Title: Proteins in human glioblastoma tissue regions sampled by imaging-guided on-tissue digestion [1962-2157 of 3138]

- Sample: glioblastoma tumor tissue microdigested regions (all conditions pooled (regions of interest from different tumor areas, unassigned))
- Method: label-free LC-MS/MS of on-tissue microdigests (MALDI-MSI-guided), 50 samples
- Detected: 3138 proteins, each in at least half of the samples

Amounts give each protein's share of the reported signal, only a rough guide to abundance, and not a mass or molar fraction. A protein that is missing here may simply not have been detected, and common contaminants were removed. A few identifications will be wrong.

{"rank": 1962, "gene": "PMPCA", "description": "Mitochondrial-processing peptidase subunit alpha", "amount (ppm)": 28, "found in": "43/50"}
{"rank": 1963, "gene": "SON", "description": "Protein SON", "amount (ppm)": 28, "found in": "46/50"}
{"rank": 1964, "gene": "ASMTL", "description": "Probable bifunctional dTTP/UTP pyrophosphatase/methyltransferase protein", "amount (ppm)": 28, "found in": "46/50"}
{"rank": 1965, "gene": "PPIL1", "description": "Peptidyl-prolyl cis-trans isomerase-like 1", "amount (ppm)": 28, "found in": "42/50"}
{"rank": 1966, "gene": "STK24", "description": "Serine/threonine-protein kinase 24", "amount (ppm)": 28, "found in": "48/50"}
{"rank": 1967, "gene": "FAHD2A", "description": "Oxaloacetate tautomerase FAHD2A, mitochondrial", "amount (ppm)": 28, "found in": "44/50"}
{"rank": 1968, "gene": "CDK5RAP3", "description": "CDK5 regulatory subunit-associated protein 3", "amount (ppm)": 28, "found in": "46/50"}
{"rank": 1969, "gene": "HBS1L", "description": "HBS1-like protein", "amount (ppm)": 28, "found in": "47/50"}
{"rank": 1970, "gene": "KIAA0513", "description": "Uncharacterized protein KIAA0513", "amount (ppm)": 28, "found in": "45/50"}
{"rank": 1971, "gene": "MPDZ", "description": "Multiple PDZ domain protein", "amount (ppm)": 28, "found in": "41/50"}
{"rank": 1972, "gene": "ATG7", "description": "Ubiquitin-like modifier-activating enzyme ATG7", "amount (ppm)": 28, "found in": "42/50"}
{"rank": 1973, "gene": "PHKB", "description": "Phosphorylase b kinase regulatory subunit beta", "amount (ppm)": 28, "found in": "46/50"}
{"rank": 1974, "gene": "RCC2", "description": "Protein RCC2", "amount (ppm)": 28, "found in": "45/50"}
{"rank": 1975, "gene": "EPM2AIP1", "description": "EPM2A-interacting protein 1", "amount (ppm)": 28, "found in": "48/50"}
{"rank": 1976, "gene": "PPM1F", "description": "Protein phosphatase 1F", "amount (ppm)": 28, "found in": "48/50"}
{"rank": 1977, "gene": "PPFIA1", "description": "Liprin-alpha-1", "amount (ppm)": 28, "found in": "47/50"}
{"rank": 1978, "gene": "MRTFB", "description": "Myocardin-related transcription factor B", "amount (ppm)": 28, "found in": "38/50"}
{"rank": 1979, "gene": "POLDIP3", "description": "Polymerase delta-interacting protein 3", "amount (ppm)": 28, "found in": "45/50"}
{"rank": 1980, "gene": "GPRIN1", "description": "G protein-regulated inducer of neurite outgrowth 1", "amount (ppm)": 28, "found in": "34/50"}
{"rank": 1981, "gene": "GPS1", "description": "COP9 signalosome complex subunit 1", "amount (ppm)": 28, "found in": "42/50"}
{"rank": 1982, "gene": "PYM1", "description": "Partner of Y14 and mago", "amount (ppm)": 28, "found in": "48/50"}
{"rank": 1983, "gene": "RAB4B", "description": "Ras-related protein Rab-4B", "amount (ppm)": 28, "found in": "42/50"}
{"rank": 1984, "gene": "UBE2K", "description": "Ubiquitin-conjugating enzyme E2 K", "amount (ppm)": 28, "found in": "42/50"}
{"rank": 1985, "gene": "SCRN3", "description": "Secernin-3", "amount (ppm)": 28, "found in": "33/50"}
{"rank": 1986, "gene": "AMER2", "description": "APC membrane recruitment protein 2", "amount (ppm)": 28, "found in": "41/50"}
{"rank": 1987, "gene": "USP47", "description": "Ubiquitin carboxyl-terminal hydrolase 47", "amount (ppm)": 28, "found in": "47/50"}
{"rank": 1988, "gene": "WASF3", "description": "Actin-binding protein WASF3", "amount (ppm)": 28, "found in": "43/50"}
{"rank": 1989, "gene": "SNX9", "description": "Sorting nexin-9", "amount (ppm)": 28, "found in": "50/50"}
{"rank": 1990, "gene": "MFN2", "description": "Mitofusin-2", "amount (ppm)": 28, "found in": "41/50"}
{"rank": 1991, "gene": "TMEM263", "description": "Transmembrane protein 263", "amount (ppm)": 28, "found in": "45/50"}
{"rank": 1992, "gene": "CLSTN1", "description": "Calsyntenin-1", "amount (ppm)": 27, "found in": "40/50"}
{"rank": 1993, "gene": "HDGFL3", "description": "Hepatoma-derived growth factor-related protein 3", "amount (ppm)": 27, "found in": "46/50"}
{"rank": 1994, "gene": "TCEAL3/TCEAL6", "description": "Transcription elongation factor A protein-like 3", "amount (ppm)": 27, "found in": "49/50"}
{"rank": 1995, "gene": "EIF2B4", "description": "Translation initiation factor eIF2B subunit delta", "amount (ppm)": 27, "found in": "49/50"}
{"rank": 1996, "gene": "TRIM3", "description": "Tripartite motif-containing protein 3", "amount (ppm)": 27, "found in": "42/50"}
{"rank": 1997, "gene": "GNG7", "description": "Guanine nucleotide-binding protein G(I)/G(S)/G(O) subunit gamma-7", "amount (ppm)": 27, "found in": "33/50"}
{"rank": 1998, "gene": "PLAA", "description": "Phospholipase A-2-activating protein", "amount (ppm)": 27, "found in": "43/50"}
{"rank": 1999, "gene": "CAMK1D", "description": "Calcium/calmodulin-dependent protein kinase type 1D", "amount (ppm)": 27, "found in": "45/50"}
{"rank": 2000, "gene": "GMPPB", "description": "Mannose-1-phosphate guanylyltransferase catalytic subunit beta", "amount (ppm)": 27, "found in": "45/50"}
{"rank": 2001, "gene": "RPS6KA2", "description": "Ribosomal protein S6 kinase alpha-2", "amount (ppm)": 27, "found in": "49/50"}
{"rank": 2002, "gene": "EMILIN1", "description": "EMILIN-1", "amount (ppm)": 27, "found in": "39/50"}
{"rank": 2003, "gene": "MCM7", "description": "DNA replication licensing factor MCM7", "amount (ppm)": 27, "found in": "43/50"}
{"rank": 2004, "gene": "PCDHGC3", "description": "Protocadherin gamma-C3", "amount (ppm)": 27, "found in": "41/50"}
{"rank": 2005, "gene": "TCERG1", "description": "Transcription elongation regulator 1", "amount (ppm)": 27, "found in": "44/50"}
{"rank": 2006, "gene": "PRRC2A", "description": "Protein PRRC2A", "amount (ppm)": 27, "found in": "49/50"}
{"rank": 2007, "gene": "MIA3", "description": "Transport and Golgi organization protein 1 homolog", "amount (ppm)": 27, "found in": "48/50"}
{"rank": 2008, "gene": "POLR2B", "description": "DNA-directed RNA polymerase II subunit RPB2", "amount (ppm)": 27, "found in": "49/50"}
{"rank": 2009, "gene": "UCHL3", "description": "Ubiquitin carboxyl-terminal hydrolase isozyme L3", "amount (ppm)": 27, "found in": "48/50"}
{"rank": 2010, "gene": "NUDT9", "description": "ADP-ribose pyrophosphatase, mitochondrial", "amount (ppm)": 27, "found in": "47/50"}
{"rank": 2011, "gene": "ABCF2", "description": "ATP-binding cassette sub-family F member 2", "amount (ppm)": 27, "found in": "41/50"}
{"rank": 2012, "gene": "SERPINA4", "description": "Kallistatin", "amount (ppm)": 27, "found in": "42/50"}
{"rank": 2013, "gene": "SNU13", "description": "NHP2-like protein 1", "amount (ppm)": 27, "found in": "46/50"}
{"rank": 2014, "gene": "CCDC88A", "description": "Girdin", "amount (ppm)": 27, "found in": "45/50"}
{"rank": 2015, "gene": "DYNC1I1", "description": "Cytoplasmic dynein 1 intermediate chain 1", "amount (ppm)": 27, "found in": "38/50"}
{"rank": 2016, "gene": "BTF3", "description": "Transcription factor BTF3", "amount (ppm)": 27, "found in": "36/50"}
{"rank": 2017, "gene": "HLA-DRA", "description": "HLA class II histocompatibility antigen, DR alpha chain", "amount (ppm)": 27, "found in": "37/50"}
{"rank": 2018, "gene": "SUMF2", "description": "Inactive C-alpha-formylglycine-generating enzyme 2", "amount (ppm)": 27, "found in": "45/50"}
{"rank": 2019, "gene": "ZFR", "description": "Zinc finger RNA-binding protein", "amount (ppm)": 27, "found in": "46/50"}
{"rank": 2020, "gene": "CDS2", "description": "Phosphatidate cytidylyltransferase 2", "amount (ppm)": 27, "found in": "44/50"}
{"rank": 2021, "gene": "SFXN5", "description": "Sideroflexin-5", "amount (ppm)": 27, "found in": "43/50"}
{"rank": 2022, "gene": "FECH", "description": "Ferrochelatase, mitochondrial", "amount (ppm)": 27, "found in": "49/50"}
{"rank": 2023, "gene": "SRP54", "description": "Signal recognition particle subunit SRP54", "amount (ppm)": 27, "found in": "47/50"}
{"rank": 2024, "gene": "MTOR", "description": "Serine/threonine-protein kinase mTOR", "amount (ppm)": 27, "found in": "46/50"}
{"rank": 2025, "gene": "GRPEL1", "description": "GrpE protein homolog 1, mitochondrial", "amount (ppm)": 27, "found in": "49/50"}
{"rank": 2026, "gene": "CD14", "description": "Monocyte differentiation antigen CD14", "amount (ppm)": 27, "found in": "40/50"}
{"rank": 2027, "gene": "GIT2", "description": "ARF GTPase-activating protein GIT2", "amount (ppm)": 27, "found in": "46/50"}
{"rank": 2028, "gene": "SH3KBP1", "description": "SH3 domain-containing kinase-binding protein 1", "amount (ppm)": 26, "found in": "46/50"}
{"rank": 2029, "gene": "RAD50", "description": "DNA repair protein RAD50", "amount (ppm)": 26, "found in": "48/50"}
{"rank": 2030, "gene": "RABGAP1", "description": "Rab GTPase-activating protein 1", "amount (ppm)": 26, "found in": "42/50"}
{"rank": 2031, "gene": "CTPS1", "description": "CTP synthase 1", "amount (ppm)": 26, "found in": "49/50"}
{"rank": 2032, "gene": "OGT", "description": "UDP-N-acetylglucosamine--peptide N-acetylglucosaminyltransferase 110 kDa subunit", "amount (ppm)": 26, "found in": "46/50"}
{"rank": 2033, "gene": "DDRGK1", "description": "DDRGK domain-containing protein 1", "amount (ppm)": 26, "found in": "48/50"}
{"rank": 2034, "gene": "NOMO2/NOMO1/NOMO3", "description": "BOS complex subunit NOMO2", "amount (ppm)": 26, "found in": "43/50"}
{"rank": 2035, "gene": "RAB4A", "description": "Ras-related protein Rab-4A", "amount (ppm)": 26, "found in": "42/50"}
{"rank": 2036, "gene": "DUT", "description": "Deoxyuridine 5'-triphosphate nucleotidohydrolase, mitochondrial", "amount (ppm)": 26, "found in": "49/50"}
{"rank": 2037, "gene": "SNRNP40", "description": "U5 small nuclear ribonucleoprotein 40 kDa protein", "amount (ppm)": 26, "found in": "40/50"}
{"rank": 2038, "gene": "FBLL1", "description": "RNA 2'-O-methyltransferase FBLL1", "amount (ppm)": 26, "found in": "40/50"}
{"rank": 2039, "gene": "HECTD4", "description": "Probable E3 ubiquitin-protein ligase HECTD4", "amount (ppm)": 26, "found in": "40/50"}
{"rank": 2040, "gene": "ALCAM", "description": "CD166 antigen", "amount (ppm)": 26, "found in": "41/50"}
{"rank": 2041, "gene": "PRUNE2", "description": "Protein prune homolog 2", "amount (ppm)": 26, "found in": "44/50"}
{"rank": 2042, "gene": "PDCD6", "description": "Programmed cell death protein 6", "amount (ppm)": 26, "found in": "36/50"}
{"rank": 2043, "gene": "ARFGAP1", "description": "ADP-ribosylation factor GTPase-activating protein 1", "amount (ppm)": 26, "found in": "43/50"}
{"rank": 2044, "gene": "METAP2", "description": "Methionine aminopeptidase 2", "amount (ppm)": 26, "found in": "48/50"}
{"rank": 2045, "gene": "NENF", "description": "Neudesin", "amount (ppm)": 26, "found in": "47/50"}
{"rank": 2046, "gene": "ARMC1", "description": "Armadillo repeat-containing protein 1", "amount (ppm)": 26, "found in": "47/50"}
{"rank": 2047, "gene": "PRXL2A", "description": "Peroxiredoxin-like 2A", "amount (ppm)": 26, "found in": "47/50"}
{"rank": 2048, "gene": "AZGP1", "description": "Zinc-alpha-2-glycoprotein", "amount (ppm)": 26, "found in": "35/50"}
{"rank": 2049, "gene": "DCAKD", "description": "Dephospho-CoA kinase domain-containing protein", "amount (ppm)": 26, "found in": "44/50"}
{"rank": 2050, "gene": "CASKIN1", "description": "Caskin-1", "amount (ppm)": 26, "found in": "37/50"}
{"rank": 2051, "gene": "USP39", "description": "Ubiquitin carboxyl-terminal hydrolase 39", "amount (ppm)": 26, "found in": "42/50"}
{"rank": 2052, "gene": "PPP1R8", "description": "Nuclear inhibitor of protein phosphatase 1", "amount (ppm)": 26, "found in": "43/50"}
{"rank": 2053, "gene": "TAP1", "description": "Antigen peptide transporter 1", "amount (ppm)": 26, "found in": "45/50"}
{"rank": 2054, "gene": "NPLOC4", "description": "Nuclear protein localization protein 4 homolog", "amount (ppm)": 26, "found in": "50/50"}
{"rank": 2055, "gene": "VPS11", "description": "Vacuolar protein sorting-associated protein 11 homolog", "amount (ppm)": 26, "found in": "49/50"}
{"rank": 2056, "gene": "ARRB1", "description": "Beta-arrestin-1", "amount (ppm)": 26, "found in": "40/50"}
{"rank": 2057, "gene": "HLA-DRB1", "description": "HLA class II histocompatibility antigen, DRB1 beta chain", "amount (ppm)": 26, "found in": "33/50"}
{"rank": 2058, "gene": "TXNRD2", "description": "Thioredoxin reductase 2, mitochondrial", "amount (ppm)": 26, "found in": "39/50"}
{"rank": 2059, "gene": "CCAR1", "description": "Cell division cycle and apoptosis regulator protein 1", "amount (ppm)": 26, "found in": "41/50"}
{"rank": 2060, "gene": "RNASET2", "description": "Ribonuclease T2", "amount (ppm)": 26, "found in": "37/50"}
{"rank": 2061, "gene": "PCYT1A/PCYT1B", "description": "Choline-phosphate cytidylyltransferase A", "amount (ppm)": 26, "found in": "47/50"}
{"rank": 2062, "gene": "CD163", "description": "Scavenger receptor cysteine-rich type 1 protein M130", "amount (ppm)": 26, "found in": "36/50"}
{"rank": 2063, "gene": "SART1", "description": "U4/U6.U5 tri-snRNP-associated protein 1", "amount (ppm)": 26, "found in": "49/50"}
{"rank": 2064, "gene": "PCYOX1", "description": "Prenylcysteine oxidase 1", "amount (ppm)": 26, "found in": "36/50"}
{"rank": 2065, "gene": "RECQL", "description": "ATP-dependent DNA helicase Q1", "amount (ppm)": 26, "found in": "40/50"}
{"rank": 2066, "gene": "DIABLO", "description": "Diablo IAP-binding mitochondrial protein", "amount (ppm)": 25, "found in": "41/50"}
{"rank": 2067, "gene": "TTC1", "description": "Tetratricopeptide repeat protein 1", "amount (ppm)": 25, "found in": "49/50"}
{"rank": 2068, "gene": "NAP1L5", "description": "Nucleosome assembly protein 1-like 5", "amount (ppm)": 25, "found in": "35/50"}
{"rank": 2069, "gene": "CTSA", "description": "Lysosomal protective protein", "amount (ppm)": 25, "found in": "42/50"}
{"rank": 2070, "gene": "ELMO2", "description": "Engulfment and cell motility protein 2", "amount (ppm)": 25, "found in": "42/50"}
{"rank": 2071, "gene": "PBDC1", "description": "Protein PBDC1", "amount (ppm)": 25, "found in": "48/50"}
{"rank": 2072, "gene": "PDS5B", "description": "Sister chromatid cohesion protein PDS5 homolog B", "amount (ppm)": 25, "found in": "44/50"}
{"rank": 2073, "gene": "ABLIM2", "description": "Actin-binding LIM protein 2", "amount (ppm)": 25, "found in": "27/50"}
{"rank": 2074, "gene": "L1CAM", "description": "Neural cell adhesion molecule L1", "amount (ppm)": 25, "found in": "35/50"}
{"rank": 2075, "gene": "CTSC", "description": "Dipeptidyl peptidase 1", "amount (ppm)": 25, "found in": "40/50"}
{"rank": 2076, "gene": "NIBAN1", "description": "Protein Niban 1", "amount (ppm)": 25, "found in": "34/50"}
{"rank": 2077, "gene": "SLC1A2", "description": "Excitatory amino acid transporter 2", "amount (ppm)": 25, "found in": "37/50"}
{"rank": 2078, "gene": "MTCH1", "description": "Mitochondrial carrier homolog 1", "amount (ppm)": 25, "found in": "46/50"}
{"rank": 2079, "gene": "SORBS3", "description": "Vinexin", "amount (ppm)": 25, "found in": "45/50"}
{"rank": 2080, "gene": "ADPRS", "description": "ADP-ribosylhydrolase ARH3", "amount (ppm)": 25, "found in": "43/50"}
{"rank": 2081, "gene": "FEN1", "description": "Flap endonuclease 1", "amount (ppm)": 25, "found in": "44/50"}
{"rank": 2082, "gene": "NCOA7", "description": "Nuclear receptor coactivator 7", "amount (ppm)": 25, "found in": "26/50"}
{"rank": 2083, "gene": "APOC1", "description": "Apolipoprotein C-I", "amount (ppm)": 25, "found in": "39/50"}
{"rank": 2084, "gene": "AEBP1", "description": "Adipocyte enhancer-binding protein 1", "amount (ppm)": 25, "found in": "37/50"}
{"rank": 2085, "gene": "RPS23", "description": "Small ribosomal subunit protein uS12", "amount (ppm)": 25, "found in": "27/50"}
{"rank": 2086, "gene": "HNRNPLL", "description": "Heterogeneous nuclear ribonucleoprotein L-like", "amount (ppm)": 25, "found in": "47/50"}
{"rank": 2087, "gene": "FKBP10", "description": "Peptidyl-prolyl cis-trans isomerase FKBP10", "amount (ppm)": 25, "found in": "37/50"}
{"rank": 2088, "gene": "NRBP1", "description": "Nuclear receptor-binding protein", "amount (ppm)": 25, "found in": "47/50"}
{"rank": 2089, "gene": "DOCK7", "description": "Dedicator of cytokinesis protein 7", "amount (ppm)": 25, "found in": "40/50"}
{"rank": 2090, "gene": "SPECC1", "description": "Cytospin-B", "amount (ppm)": 25, "found in": "48/50"}
{"rank": 2091, "gene": "ILK", "description": "Scaffold protein ILK", "amount (ppm)": 25, "found in": "45/50"}
{"rank": 2092, "gene": "RAB2B", "description": "Ras-related protein Rab-2B", "amount (ppm)": 25, "found in": "44/50"}
{"rank": 2093, "gene": "TRNT1", "description": "CCA tRNA nucleotidyltransferase 1, mitochondrial", "amount (ppm)": 25, "found in": "45/50"}
{"rank": 2094, "gene": "PTK2B", "description": "Protein-tyrosine kinase 2-beta", "amount (ppm)": 24, "found in": "43/50"}
{"rank": 2095, "gene": "GALM", "description": "Galactose mutarotase", "amount (ppm)": 24, "found in": "45/50"}
{"rank": 2096, "gene": "CRTC1", "description": "CREB-regulated transcription coactivator 1", "amount (ppm)": 24, "found in": "46/50"}
{"rank": 2097, "gene": "ALDH16A1", "description": "Aldehyde dehydrogenase family 16 member A1", "amount (ppm)": 24, "found in": "42/50"}
{"rank": 2098, "gene": "STAM", "description": "Signal transducing adapter molecule 1", "amount (ppm)": 24, "found in": "39/50"}
{"rank": 2099, "gene": "SKIC8", "description": "Superkiller complex protein 8", "amount (ppm)": 24, "found in": "42/50"}
{"rank": 2100, "gene": "OGFR", "description": "Opioid growth factor receptor", "amount (ppm)": 24, "found in": "50/50"}
{"rank": 2101, "gene": "ABHD11", "description": "sn-1-specific diacylglycerol lipase ABHD11", "amount (ppm)": 24, "found in": "44/50"}
{"rank": 2102, "gene": "APCS", "description": "Serum amyloid P-component", "amount (ppm)": 24, "found in": "43/50"}
{"rank": 2103, "gene": "DNPEP", "description": "Aspartyl aminopeptidase", "amount (ppm)": 24, "found in": "45/50"}
{"rank": 2104, "gene": "LBR", "description": "Delta(14)-sterol reductase LBR", "amount (ppm)": 24, "found in": "40/50"}
{"rank": 2105, "gene": "GPX4", "description": "Phospholipid hydroperoxide glutathione peroxidase GPX4", "amount (ppm)": 24, "found in": "34/50"}
{"rank": 2106, "gene": "LSP1", "description": "Lymphocyte-specific protein 1", "amount (ppm)": 24, "found in": "39/50"}
{"rank": 2107, "gene": "PLEKHO2", "description": "Pleckstrin homology domain-containing family O member 2", "amount (ppm)": 24, "found in": "48/50"}
{"rank": 2108, "gene": "RDH11", "description": "Retinol dehydrogenase 11", "amount (ppm)": 24, "found in": "49/50"}
{"rank": 2109, "gene": "ABHD16A", "description": "Phosphatidylserine lipase ABHD16A", "amount (ppm)": 24, "found in": "43/50"}
{"rank": 2110, "gene": "SARS2", "description": "Serine--tRNA ligase, mitochondrial", "amount (ppm)": 24, "found in": "42/50"}
{"rank": 2111, "gene": "RAD23A", "description": "UV excision repair protein RAD23 homolog A", "amount (ppm)": 24, "found in": "38/50"}
{"rank": 2112, "gene": "NDUFS7", "description": "NADH dehydrogenase [ubiquinone] iron-sulfur protein 7, mitochondrial", "amount (ppm)": 24, "found in": "41/50"}
{"rank": 2113, "gene": "RAB9A", "description": "Ras-related protein Rab-9A", "amount (ppm)": 24, "found in": "45/50"}
{"rank": 2114, "gene": "RPL8", "description": "Large ribosomal subunit protein uL2", "amount (ppm)": 24, "found in": "46/50"}
{"rank": 2115, "gene": "CASP1", "description": "Caspase-1", "amount (ppm)": 24, "found in": "38/50"}
{"rank": 2116, "gene": "ACADSB", "description": "Short/branched chain specific acyl-CoA dehydrogenase, mitochondrial", "amount (ppm)": 24, "found in": "42/50"}
{"rank": 2117, "gene": "SORBS2", "description": "Sorbin and SH3 domain-containing protein 2", "amount (ppm)": 24, "found in": "40/50"}
{"rank": 2118, "gene": "ATP8A1", "description": "Phospholipid-transporting ATPase IA", "amount (ppm)": 24, "found in": "33/50"}
{"rank": 2119, "gene": "NSDHL", "description": "Sterol-4-alpha-carboxylate 3-dehydrogenase, decarboxylating", "amount (ppm)": 24, "found in": "33/50"}
{"rank": 2120, "gene": "KPNA4", "description": "Importin subunit alpha-3", "amount (ppm)": 24, "found in": "36/50"}
{"rank": 2121, "gene": "NQO1", "description": "NAD(P)H dehydrogenase [quinone] 1", "amount (ppm)": 24, "found in": "29/50"}
{"rank": 2122, "gene": "PTGFRN", "description": "Prostaglandin F2 receptor negative regulator", "amount (ppm)": 24, "found in": "40/50"}
{"rank": 2123, "gene": "SRSF4", "description": "Serine/arginine-rich splicing factor 4", "amount (ppm)": 24, "found in": "47/50"}
{"rank": 2124, "gene": "PRPF6", "description": "Pre-mRNA-processing factor 6", "amount (ppm)": 24, "found in": "41/50"}
{"rank": 2125, "gene": "SUN2", "description": "SUN domain-containing protein 2", "amount (ppm)": 24, "found in": "37/50"}
{"rank": 2126, "gene": "MOB1A/MOB1B", "description": "MOB kinase activator 1A", "amount (ppm)": 24, "found in": "47/50"}
{"rank": 2127, "gene": "AP1G1", "description": "AP-1 complex subunit gamma-1", "amount (ppm)": 24, "found in": "48/50"}
{"rank": 2128, "gene": "NFIX", "description": "Nuclear factor 1 X-type", "amount (ppm)": 24, "found in": "46/50"}
{"rank": 2129, "gene": "ME1", "description": "NADP-dependent malic enzyme", "amount (ppm)": 24, "found in": "39/50"}
{"rank": 2130, "gene": "PPM1B", "description": "Protein phosphatase 1B", "amount (ppm)": 24, "found in": "42/50"}
{"rank": 2131, "gene": "AIMP2", "description": "Aminoacyl tRNA synthase complex-interacting multifunctional protein 2", "amount (ppm)": 23, "found in": "47/50"}
{"rank": 2132, "gene": "LAMC1", "description": "Laminin subunit gamma-1", "amount (ppm)": 23, "found in": "36/50"}
{"rank": 2133, "gene": "GABARAPL2", "description": "Gamma-aminobutyric acid receptor-associated protein-like 2", "amount (ppm)": 23, "found in": "49/50"}
{"rank": 2134, "gene": "ISOC1", "description": "Isochorismatase domain-containing protein 1", "amount (ppm)": 23, "found in": "47/50"}
{"rank": 2135, "gene": "ABHD12", "description": "Lysophosphatidylserine lipase ABHD12", "amount (ppm)": 23, "found in": "49/50"}
{"rank": 2136, "gene": "MCM3", "description": "DNA replication licensing factor MCM3", "amount (ppm)": 23, "found in": "39/50"}
{"rank": 2137, "gene": "TOMM22", "description": "Mitochondrial import receptor subunit TOM22 homolog", "amount (ppm)": 23, "found in": "45/50"}
{"rank": 2138, "gene": "HEXA", "description": "Beta-hexosaminidase subunit alpha", "amount (ppm)": 23, "found in": "41/50"}
{"rank": 2139, "gene": "BID", "description": "BH3-interacting domain death agonist", "amount (ppm)": 23, "found in": "44/50"}
{"rank": 2140, "gene": "DNAJC13", "description": "DnaJ homolog subfamily C member 13", "amount (ppm)": 23, "found in": "44/50"}
{"rank": 2141, "gene": "THUMPD1", "description": "THUMP domain-containing protein 1", "amount (ppm)": 23, "found in": "47/50"}
{"rank": 2142, "gene": "TAX1BP3", "description": "Tax1-binding protein 3", "amount (ppm)": 23, "found in": "37/50"}
{"rank": 2143, "gene": "FKBP8", "description": "Peptidyl-prolyl cis-trans isomerase FKBP8", "amount (ppm)": 23, "found in": "44/50"}
{"rank": 2144, "gene": "RABL6", "description": "Rab-like protein 6", "amount (ppm)": 23, "found in": "47/50"}
{"rank": 2145, "gene": "ITPR2", "description": "Inositol 1,4,5-trisphosphate-gated calcium channel ITPR2", "amount (ppm)": 23, "found in": "41/50"}
{"rank": 2146, "gene": "NCEH1", "description": "Neutral cholesterol ester hydrolase 1", "amount (ppm)": 23, "found in": "45/50"}
{"rank": 2147, "gene": "EXOC8", "description": "Exocyst complex component 8", "amount (ppm)": 23, "found in": "49/50"}
{"rank": 2148, "gene": "MTA1", "description": "Metastasis-associated protein MTA1", "amount (ppm)": 23, "found in": "43/50"}
{"rank": 2149, "gene": "ATCAY", "description": "Caytaxin", "amount (ppm)": 23, "found in": "32/50"}
{"rank": 2150, "gene": "IGKV2-28/IGKV2D-28/IGKV2-40/…", "description": "Immunoglobulin kappa variable 2-28", "amount (ppm)": 23, "found in": "26/50"}
{"rank": 2151, "gene": "FIP1L1", "description": "Pre-mRNA 3'-end-processing factor FIP1", "amount (ppm)": 23, "found in": "48/50"}
{"rank": 2152, "gene": "STT3B", "description": "Dolichyl-diphosphooligosaccharide--protein glycosyltransferase subunit STT3B", "amount (ppm)": 23, "found in": "42/50"}
{"rank": 2153, "gene": "C2", "description": "Complement C2", "amount (ppm)": 23, "found in": "41/50"}
{"rank": 2154, "gene": "EPS15", "description": "Epidermal growth factor receptor substrate 15", "amount (ppm)": 23, "found in": "46/50"}
{"rank": 2155, "gene": "MAGED2", "description": "Melanoma-associated antigen D2", "amount (ppm)": 23, "found in": "50/50"}
{"rank": 2156, "gene": "TBL2", "description": "Transducin beta-like protein 2", "amount (ppm)": 23, "found in": "43/50"}
{"rank": 2157, "gene": "IQSEC2", "description": "IQ motif and SEC7 domain-containing protein 2", "amount (ppm)": 23, "found in": "34/50"}